# XP_013847913.2 (ezrin) in Sus scrofa

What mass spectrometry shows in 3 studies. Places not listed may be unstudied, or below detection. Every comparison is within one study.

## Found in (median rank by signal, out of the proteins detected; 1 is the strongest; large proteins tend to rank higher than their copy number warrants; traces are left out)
• muscle satellite cells	#350 of 2700 (1 study)
• heart	#330 of 1300 (2 studies, 230 to 430)
• skeletal muscle	#840 of 2100 (1 study)
• skeletal muscle (thigh)	#1000 of 1700 (1 study)

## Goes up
• skeletal muscle of domestic pigs; DMD exon 52 deletion vs wild type, younger than 1 week: 2.7-fold (n=4)

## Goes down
• satellite cells isolated from skeletal muscle of 3-day-old pigs and expanded in culture; differentiated vs proliferating, DMD: 1.7-fold (n=4)